## SAUSA300_0824 – CNNM transmembrane domain-containing protein in Staphylococcus aureus

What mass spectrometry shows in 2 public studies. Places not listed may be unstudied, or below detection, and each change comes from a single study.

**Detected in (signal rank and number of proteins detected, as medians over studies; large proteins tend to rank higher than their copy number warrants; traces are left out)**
• cultured cells [#1100 of 1900 (2 studies, 900 to 1200)]

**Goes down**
• Staphylococcus aureus USA300 Lac (JE2) cells | 6 µM L15 (5 h) vs DMSO | 2.6-fold (n=4)
• cells of Staphylococcus aureus USA300 LAC grown in TSB | 16 h vs 3 h of growth | 1.9-fold (n=4)